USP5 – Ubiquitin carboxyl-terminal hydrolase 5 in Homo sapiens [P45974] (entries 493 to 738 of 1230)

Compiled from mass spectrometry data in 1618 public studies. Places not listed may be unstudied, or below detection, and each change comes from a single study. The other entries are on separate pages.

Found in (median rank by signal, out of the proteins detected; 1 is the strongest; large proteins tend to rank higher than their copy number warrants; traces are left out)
myoblasts [rank 520 of 2700 (2 studies, 480 to 560)]
H441 cells [rank 880 of 7600 (3 studies, 610 to 1700)]
HD-MB03 cells [rank 670 of 4300 (2 studies, 500 to 840)]
PLB-985 cells [rank 780 of 5900 (1 study)]
type 1 skeletal muscle fibers [rank 440 of 1900 (1 study)]
neurons [rank 770 of 5800 (1 study)]
KGN cells [rank 650 of 4100 (3 studies, 480 to 700)]
amygdala [rank 420 of 1700 (1 study)]
induced regulatory T cells [rank 600 of 3500 (1 study)]
451Lu cells [rank 640 of 4000 (1 study)]
Expi293F cells [rank 600 of 3400 (1 study)]
platelets [rank 590 of 3300 (6 studies, 170 to 770)]
upper respiratory tract swabs (Homo sapiens with Severe acute respiratory syndrome coronavirus 2) [rank 360 of 1200 (1 study)]
KBM-7 cells [rank 890 of 7500 (1 study)]
SK-N-BE(2) cells (Homo sapiens with Human alphaherpesvirus 3) [rank 770 of 5600 (1 study)]
BJ fibroblasts [rank 510 of 2500 (1 study)]
Flp-In T-REx 293 cells [rank 940 of 8300 (1 study)]
pancreatic cancer cells [rank 810 of 6300 (3 studies, 260 to 900)]
KG-1 cells [rank 800 of 6000 (1 study)]
lung adenocarcinoma cells [rank 870 of 7100 (2 studies, 440 to 1300)]
HSB-2 cells [rank 600 of 3300 (1 study)]
MEG-01 cells [rank 880 of 7300 (2 studies, 820 to 950)]
SNU-387 cells [rank 820 of 6300 (2 studies, 760 to 880)]
NCI-H929 cells [rank 960 of 8500 (1 study)]
anterior lens capsule [rank 770 of 5500 (1 study)]
C-28/I2 cells [rank 640 of 3800 (1 study)]
enteroids [rank 830 of 6300 (1 study)]
iPSC-derived neural stem cells (Homo sapiens with Dengue virus) [rank 400 of 1500 (1 study)]
MDA-MB-231 cells [rank 670 of 4100 (40 studies, middle half 540 to 830)]
JHOC-5 cells [rank 870 of 6900 (2 studies, 540 to 1200)]
skin mast cells [rank 560 of 2900 (1 study)]
MEL202 R625G-DEG cells [rank 930 of 7900 (1 study)]
SK-N-BE(2) cells [rank 850 of 6600 (2 studies, 770 to 930)]
PEER cells [rank 610 of 3400 (1 study)]
LN-229 cells [rank 560 of 2900 (1 study)]
WPMY-1 cells [rank 580 of 3100 (1 study)]
iPSC-derived neural stem cells (Homo sapiens with Zika virus) [rank 410 of 1500 (1 study)]
CD4+ CAR-T cells [rank 760 of 5100 (1 study)]
MRC-5 cells [rank 630 of 3500 (3 studies, 550 to 710)]
HFE cells [rank 440 of 1700 (1 study)]
kidney tubules [rank 750 of 5000 (1 study)]
iPSC-derived neural stem cells [rank 410 of 1500 (1 study)]
AMO-1 cells [rank 670 of 3900 (2 studies, 350 to 990)]
epithelial cells [rank 570 of 2900 (1 study)]
myospheres [rank 530 of 2500 (1 study)]
HL-60 cells [rank 730 of 4600 (6 studies, 320 to 1600)]
kidney cortex [rank 600 of 3100 (3 studies, 550 to 750)]
HEK293T cells [rank 760 of 4900 (49 studies, middle half 560 to 920)]
endothelial cells [rank 560 of 2700 (2 studies, 440 to 680)]
MDA-MB-435 cells [rank 490 of 2000 (1 study)]
Hs68 cells [rank 370 of 1200 (1 study)]
Huh7 cells (Homo sapiens with MERS coronavirus) [rank 900 of 6900 (1 study)]
BE(2)-C cells [rank 800 of 5400 (2 studies, 560 to 1000)]
blood platelets [rank 480 of 1900 (3 studies, 260 to 500)]
air-liquid interface bronchial epithelial cultures (Homo sapiens with Rhinovirus C) [rank 480 of 1900 (1 study)]
cardiac microtissue [rank 620 of 3300 (1 study)]
AGS cells [rank 790 of 5300 (3 studies, 530 to 960)]
T24 cells [rank 590 of 3000 (3 studies, 530 to 1300)]
SUIT-2 cells [rank 520 of 2300 (2 studies, 430 to 610)]
LM3 cells [rank 790 of 5300 (1 study)]
HFF-1 cells (Homo sapiens with Monkeypox virus) [rank 600 of 3000 (1 study)]
LS174T cells [rank 750 of 4700 (2 studies, 580 to 920)]
B cells [rank 590 of 2900 (3 studies, 470 to 630)]
DKFZ-BT66 cells [rank 830 of 5700 (1 study)]
thrombus [rank 460 of 1800 (2 studies, 270 to 650)]
DKFZ-BT40 cells [rank 820 of 5600 (1 study)]
breast [rank 520 of 2300 (6 studies, 380 to 750)]
white matter [rank 490 of 2000 (6 studies, 150 to 620)]
T cells [rank 670 of 3700 (7 studies, 310 to 930)]
ABC-1 cells [rank 640 of 3300 (1 study)]
Ramos cells [rank 740 of 4500 (5 studies, 480 to 950)]
jejunal enteroids [rank 910 of 6700 (1 study)]
HMEC-1 cells [rank 640 of 3300 (1 study)]
vertebra [rank 840 of 5700 (1 study)]
MCF10A cells [rank 750 of 4500 (10 studies, middle half 630 to 770)]
fibroblasts [rank 840 of 5700 (6 studies, 520 to 1300)]
embryonic stem cells [rank 940 of 7100 (6 studies, 430 to 2000)]
naive B cells [rank 640 of 3300 (2 studies, 620 to 670)]
podocytes [rank 580 of 2700 (2 studies, 470 to 690)]
SKM-1 cells [rank 870 of 6000 (1 study)]
KM12SM cells [rank 920 of 6700 (1 study)]
HGEK-16 gingival keratinocytes (Homo sapiens with Aggregatibacter aphrophilus with Aggregatibacter actinomycetemcomitans) [rank 650 of 3300 (1 study)]
occipital cortex [rank 690 of 3800 (1 study)]
HaCaT cells [rank 560 of 2500 (9 studies, middle half 530 to 690)]
intrahepatic cholangiocarcinoma cell lines [rank 580 of 2700 (1 study)]
stratum corneum [rank 670 of 3500 (1 study)]
HMy2.C1R cells [rank 990 of 7700 (1 study)]
Burkitt lymphoma tumor [rank 790 of 4900 (1 study)]
limbal epithelial stem cells [rank 720 of 4100 (1 study)]
femoral artery [rank 680 of 3600 (1 study)]
liver metastasis [rank 950 of 7000 (1 study)]
nasal epithelium ALI culture [rank 740 of 4300 (1 study)]
iPSC-derived microglia [rank 790 of 4800 (4 studies, 270 to 1200)]
KM12 cells [rank 840 of 5500 (2 studies, 370 to 1300)]
SK-BR-3 cells [rank 850 of 5600 (3 studies, 850 to 1100)]
K562 cells [rank 880 of 5900 (23 studies, middle half 750 to 1200)]
tear fluid [rank 590 of 2700 (6 studies, 300 to 820)]
blood neutrophils [rank 670 of 3500 (10 studies, middle half 620 to 710)]
Hep3B2.1-7 cells [rank 930 of 6600 (1 study)]
monocytes (Homo sapiens with Zika virus) [rank 620 of 2800 (1 study)]
Jurkat cells [rank 870 of 5600 (19 studies, middle half 730 to 1000)]
left ventricle [rank 820 of 5000 (5 studies, 660 to 1100)]
bronchoalveolar lavage fluid [rank 660 of 3200 (2 studies, 640 to 680)]
glomeruli [rank 730 of 4000 (2 studies, 480 to 980)]
Panc-1 cells [rank 870 of 5600 (8 studies, middle half 660 to 970)]
aortic smooth muscle cells [rank 840 of 5300 (1 study)]
ileum [rank 690 of 3500 (1 study)]
EA.hy926 cells [rank 1000 of 7900 (2 studies, 540 to 1500)]
exocrine pancreas parenchyma [rank 580 of 2500 (1 study)]
adipose tissue mast cells [rank 640 of 3000 (1 study)]
jejunal mucosa [rank 940 of 6400 (1 study)]
colon organoids [rank 680 of 3300 (3 studies, 490 to 950)]
lung [rank 660 of 3200 (10 studies, middle half 620 to 980)]
HCC827 cells [rank 790 of 4500 (2 studies, 340 to 1200)]
NUGC cells [rank 560 of 2200 (1 study)]
urinary bladder [rank 650 of 3100 (2 studies, 550 to 760)]
BEAS-2B cells [rank 590 of 2500 (3 studies, 380 to 860)]
astrocytes (Homo sapiens with Severe acute respiratory syndrome coronavirus 2) [rank 880 of 5600 (1 study)]
AsPC-1 cells [rank 740 of 4000 (3 studies, 540 to 880)]
pancreatic stroma [rank 530 of 2000 (1 study)]
ECRF24 cells [rank 680 of 3300 (1 study)]
colorectal adenoma [rank 850 of 5200 (2 studies, 580 to 1100)]
nasal epithelium ALI culture (Homo sapiens with Severe acute respiratory syndrome coronavirus 2) [rank 780 of 4300 (1 study)]
SKOV3-IP1 cells [rank 940 of 6300 (1 study)]
HBEC3-KT cells [rank 810 of 4600 (1 study)]
MOLM-13 cells [rank 830 of 4800 (4 studies, 680 to 1700)]
monocytes [rank 640 of 2900 (4 studies, 490 to 750)]
gastric cancer cell lines [rank 1000 of 7500 (1 study)]
mesangial cells [rank 990 of 6800 (1 study)]
pluripotent stem cells [rank 900 of 5600 (1 study)]
bone marrow [rank 740 of 3800 (2 studies, 570 to 920)]
colorectal tumor [rank 760 of 4000 (5 studies, 370 to 1100)]
OSU-CLL cells [rank 350 of 840 (1 study)]
bronchial epithelial cells [rank 730 of 3700 (3 studies, 610 to 870)]
neutrophils [rank 670 of 3100 (4 studies, 570 to 940)]
MKN cells [rank 570 of 2200 (1 study)]
colon [rank 800 of 4300 (8 studies, middle half 540 to 890)]
epidermal keratinocytes [rank 610 of 2600 (2 studies, 500 to 720)]
heart [rank 790 of 4200 (3 studies, 640 to 1400)]
Caki-1 cells [rank 570 of 2200 (3 studies, 570 to 670)]
Capan-2 cells [rank 600 of 2400 (3 studies, 350 to 1000)]
sperm [rank 620 of 2600 (9 studies, middle half 310 to 980)]
activated CD4+ T cells [rank 710 of 3400 (1 study)]
prostate cancer organoids [rank 1000 of 7100 (1 study)]
cerebellum [rank 740 of 3700 (5 studies, 230 to 910)]
heart left ventricle [rank 680 of 3100 (5 studies, 440 to 1700)]
patient-derived glioblastoma cells [rank 780 of 4100 (1 study)]
teratoma [rank 710 of 3400 (1 study)]
H1688 cells [rank 570 of 2200 (1 study)]
iPSC-derived macrophages [rank 830 of 4500 (4 studies, 700 to 1200)]
HaCaT cells (Homo sapiens with Human alphaherpesvirus 1) [rank 940 of 5800 (1 study)]
intestinal organoid monolayers (Homo sapiens with microbial community) [rank 980 of 6300 (1 study)]
aortic valve [rank 770 of 3800 (1 study)]
trigeminal ganglion [rank 590 of 2300 (1 study)]
cultured adipocytes [rank 960 of 6000 (1 study)]
SEM cells [rank 1100 of 8100 (1 study)]
ALL-SIL cells [rank 710 of 3300 (1 study)]
MOLT-16 cells [rank 730 of 3400 (1 study)]
temporal artery [rank 810 of 4200 (1 study)]
hTERT-BJ-5ta fibroblasts [rank 610 of 2300 (1 study)]
MM6 cells [rank 970 of 5900 (1 study)]
HT-1080 cells [rank 900 of 5000 (5 studies, 550 to 1000)]
placenta [rank 500 of 1600 (3 studies, 410 to 540)]
monocyte-derived macrophages [rank 790 of 3900 (10 studies, middle half 560 to 960)]
appendix [rank 570 of 2000 (1 study)]
circulating osteoprogenitor cells [rank 680 of 2900 (1 study)]
mural thrombus [rank 530 of 1700 (1 study)]
CD8+ T cells [rank 620 of 2400 (4 studies, 340 to 760)]
HGEK-16 gingival keratinocytes (Homo sapiens with Aggregatibacter aphrophilus) [rank 740 of 3300 (1 study)]
skin tumor [rank 1000 of 6500 (1 study)]
liver [rank 880 of 4700 (21 studies, middle half 780 to 1000)]
soleus muscle [rank 880 of 4700 (2 studies, 460 to 1300)]
AML blasts [rank 980 of 5800 (2 studies, 510 to 1400)]
hCMEC/D3 cells [rank 960 of 5500 (2 studies, 880 to 1000)]
OVCAR-3 cells [rank 1200 of 8700 (2 studies, 750 to 1600)]
ocular surface [rank 520 of 1600 (1 study)]
mature monocyte-derived dendritic cells (Homo sapiens with human herpesvirus 1) [rank 790 of 3800 (1 study)]
SiHa cells (Homo sapiens with Human papillomavirus type 16) [rank 810 of 3900 (1 study)]
pancreas [rank 780 of 3600 (6 studies, 670 to 1200)]
SK-OV-3 cells [rank 860 of 4400 (4 studies, 770 to 1200)]
iPSC-derived retinal pigment epithelium [rank 1100 of 7600 (1 study)]
mammary gland [rank 400 of 950 (1 study)]
astrocytes (Homo sapiens with Human immunodeficiency virus 1 with Severe acute respiratory syndrome coronavirus 2) [rank 980 of 5600 (1 study)]
liver sinusoidal endothelial cells [rank 1100 of 6800 (1 study)]
hepatic progenitor cells [rank 770 of 3400 (1 study)]
glomerulus [rank 570 of 1800 (5 studies, 520 to 780)]
keratinocytes [rank 850 of 4100 (6 studies, 620 to 1200)]
SK-MEL-28 cells [rank 1100 of 7000 (2 studies, 890 to 1300)]
Mono-Mac-6 cells [rank 1000 of 6000 (1 study)]
hematopoietic stem cells [rank 790 of 3500 (1 study)]
iPSC-derived cardioids [rank 900 of 4600 (1 study)]
monocyte-derived mature dendritic cells (Homo sapiens with Human alphaherpesvirus 1) [rank 840 of 3900 (1 study)]
testicular peritubular cells [rank 680 of 2600 (2 studies, 600 to 750)]
cytotrophoblast progenitor cells [rank 720 of 2900 (1 study)]
colon goblet cells [rank 1100 of 6800 (1 study)]
SUM159PT cells [rank 1000 of 5600 (5 studies, 650 to 1600)]
HEK293T cells (Homo sapiens with Severe acute respiratory syndrome coronavirus 2) [rank 970 of 5200 (1 study)]
lens [rank 420 of 980 (1 study)]
786-O cells [rank 540 of 1600 (1 study)]
C3A cells [rank 790 of 3400 (1 study)]
frontal cortex [rank 800 of 3500 (6 studies, 190 to 1500)]
kidney organoids [rank 840 of 3800 (2 studies, 670 to 1000)]
bone marrow leukemic blasts [rank 630 of 2200 (1 study)]
A375R cells [rank 1000 of 5600 (1 study)]
dorsolateral prefrontal cortex [rank 720 of 2800 (1 study)]
HCC1937 cells [rank 860 of 4100 (1 study)]
gingiva [rank 520 of 1400 (1 study)]
primary hepatocytes [rank 960 of 4900 (3 studies, 850 to 1200)]
glioblastoma stem cells [rank 800 of 3400 (1 study)]
hepatic stellate cells [rank 1100 of 6400 (1 study)]
SNU-475 cells [rank 440 of 1000 (1 study)]
tonsil [rank 840 of 3600 (2 studies, 740 to 930)]
SK-N-BE(2)-C cells [rank 960 of 4700 (1 study)]
monocyte-derived mature dendritic cells [rank 870 of 3900 (1 study)]
exocrine pancreas [rank 1100 of 5800 (2 studies, 810 to 1300)]
cultured breast cell line [rank 1200 of 6900 (1 study)]
pleura [rank 1000 of 5500 (1 study)]
motor cortex [rank 780 of 3000 (1 study)]
spleen [rank 800 of 3200 (1 study)]
uterine fluid [rank 700 of 2400 (1 study)]
bone marrow mesenchymal stem cells [rank 900 of 4000 (3 studies, 590 to 900)]
MDA-MB-231-LM2 cells [rank 1100 of 5600 (1 study)]
right ventricle myocardium [rank 730 of 2600 (1 study)]
SCC-25 cells [rank 820 of 3300 (1 study)]
mature monocyte-derived dendritic cells [rank 880 of 3800 (1 study)]
microglia [rank 1200 of 7200 (1 study)]
SNU-423 cells [rank 1200 of 6600 (1 study)]
RCC4 cells [rank 1100 of 6300 (1 study)]
subcutaneous adipose tissue [rank 800 of 3100 (4 studies, 420 to 2400)]
esophageal epithelium [rank 720 of 2500 (1 study)]
esophagus [rank 760 of 2800 (6 studies, 650 to 930)]
transplanted colon organoids [rank 990 of 4700 (1 study)]
HGEK-16 gingival keratinocytes [rank 800 of 3100 (1 study)]
fibroblasts (Homo sapiens with Human betaherpesvirus 5) [rank 1200 of 6900 (1 study)]
THP-1 cells [rank 960 of 4400 (18 studies, middle half 720 to 1100)]
tumor interstitial fluid [rank 540 of 1400 (2 studies, 260 to 820)]
PANC-1 and stellate cell co-culture [rank 680 of 2200 (1 study)]
Hs 766T cells [rank 710 of 2400 (2 studies, 580 to 840)]
dermis [rank 690 of 2300 (3 studies, 520 to 770)]
differentiated SH-SY5Y cells [rank 530 of 1300 (1 study)]
SU-DIPGXIII cells [rank 740 of 2600 (1 study)]
THP-1 cells (Homo sapiens with Semliki Forest virus) [rank 1000 of 4900 (1 study)]
RT-112 cells [rank 740 of 2600 (2 studies, 350 to 1100)]
T47D cells [rank 950 of 4300 (8 studies, middle half 640 to 1100)]
gingival crevicular fluid (Homo sapiens with microbial community) [rank 720 of 2500 (1 study)]
thoracic aorta [rank 1200 of 6800 (1 study)]